At4g08320 (tetratricopeptide repeat 8), Arabidopsis thaliana

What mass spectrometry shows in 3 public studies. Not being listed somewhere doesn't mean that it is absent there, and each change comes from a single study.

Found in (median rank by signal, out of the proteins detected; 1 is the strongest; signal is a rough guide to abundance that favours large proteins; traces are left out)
* seedling — #3400 of 5100 (2 studies, 2500 to 4300)

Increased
* Arabidopsis thaliana plants; nitrogen starvation vs control with nitrogen, in atg8 nine-gene mutant: 1.8x (n=4)

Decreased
* Arabidopsis thaliana plants; carbon starvation vs control with carbon, in atg7 knockout: 1.5x (n=4)